## Zinc finger B-box domain-containing protein 1 (ZBBX), Homo sapiens

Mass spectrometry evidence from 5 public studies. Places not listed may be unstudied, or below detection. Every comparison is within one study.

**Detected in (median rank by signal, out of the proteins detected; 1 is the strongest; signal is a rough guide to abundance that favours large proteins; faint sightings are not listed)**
- gastric cancer cell lines [#3600 of 7500 (1 study)]
- bronchoalveolar lavage fluid [#2800 of 4600 (1 study)]
- pancreatic neuroendocrine neoplasm [#4800 of 7000 (1 study)]

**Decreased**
- human RPE1 cells arrested in G1 with palbociclib | palbociclib alone (enlarged) vs palbociclib plus Torin1 for 6 days | 1.4x (n=3)

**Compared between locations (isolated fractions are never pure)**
- laser-microdissected epithelial cells from human fallopian tube lesions and high-grade serous carcinoma | FOXJ1-positive vs FOXJ1-negative epithelium | 2.6x higher (n=25)